== Rattus norvegicus Mt3 Metallothionein-3 ==

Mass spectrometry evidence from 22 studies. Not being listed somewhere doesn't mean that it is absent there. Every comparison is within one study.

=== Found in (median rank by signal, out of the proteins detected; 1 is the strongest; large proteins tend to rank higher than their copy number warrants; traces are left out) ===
• ependymal cells: rank 290 of 1100 (1 study)
• lateral septum: rank 810 of 3800 (1 study)
• medial prefrontal cortex: rank 890 of 4500 (1 study)
• brain: rank 890 of 2800 (3 studies, 790 to 1000)
• hippocampus: rank 1100 of 4200 (6 studies, 330 to 4600)
• visual cortex: rank 800 of 1900 (1 study)
• frontal cortex: rank 1800 of 5800 (2 studies, 1300 to 2300)
• spinal cord: rank 2300 of 6200 (3 studies, 1100 to 3900)
• nucleus accumbens: rank 2500 of 5900 (2 studies, 1400 to 3500)
• cerebral cortex: rank 2200 of 3900 (1 study)
• neurointermediate lobe of pituitary: rank 4000 of 7400 (2 studies, 3800 to 4300)

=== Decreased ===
• MCAO with 7 days reperfusion vs sham [right cerebral cortex of adult rats]: 2.1-fold (n=4)

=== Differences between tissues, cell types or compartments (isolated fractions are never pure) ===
• defect callus with scaffold vs contralateral bone, diabetic rats, 42 days [femoral bone tissue of rats]: 6.5-fold higher (n=4)
• defect callus with scaffold vs contralateral bone, non-diabetic rats, 21 days [femoral bone tissue of rats]: 2.4-fold higher (n=4)
• defect callus with scaffold vs contralateral bone, diabetic rats, 21 days [femoral bone tissue of rats]: 4.9-fold higher (n=4)
• testis vs liver, both fresh frozen [Rattus norvegicus]: quantified only in testis frozen (n=4)